Pseudomonas aeruginosa PA14_01810 (2-oxoglutarate dioxygenase (ethylene-forming))

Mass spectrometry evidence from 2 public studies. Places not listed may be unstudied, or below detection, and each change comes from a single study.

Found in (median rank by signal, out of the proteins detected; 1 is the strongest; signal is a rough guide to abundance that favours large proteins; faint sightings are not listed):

- cultured cells  #2500 of 4400 (1 study)

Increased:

- Pseudomonas aeruginosa PA14 liquid cultures | 6 h vs 1 h of growth | 3.6× (n=4)

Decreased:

- Pseudomonas aeruginosa UCBPP-PA14 cells in MOPS minimal medium | transition to carbon starvation (immediately after switch) vs 48 h nitrogen starvation | 1.9× (n=4)
- Pseudomonas aeruginosa UCBPP-PA14 cells in MOPS minimal medium | 24 h carbon starvation (after nitrogen starvation) vs 48 h nitrogen starvation | 8.3× (n=4)
- Pseudomonas aeruginosa UCBPP-PA14 cells in MOPS minimal medium | nutrient-replete growth vs 48 h nitrogen starvation | 9.3× (n=4)